Presenilin-1 (PSEN1) in Bos taurus

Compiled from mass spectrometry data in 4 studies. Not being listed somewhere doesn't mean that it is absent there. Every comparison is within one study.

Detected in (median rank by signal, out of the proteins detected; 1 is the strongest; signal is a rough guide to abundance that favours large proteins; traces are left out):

  embryo: no. 620 of 1700 (1 study)
  4-6 cell embryo: no. 910 of 1600 (1 study)
  8-12 cell embryo: no. 930 of 1600 (1 study)
  milk somatic cells: no. 990 of 1500 (1 study)

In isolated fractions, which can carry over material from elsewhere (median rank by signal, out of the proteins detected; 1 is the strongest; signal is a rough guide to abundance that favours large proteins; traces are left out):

  seminal plasma, extracellular vesicles: no. 380 of 1800 (1 study)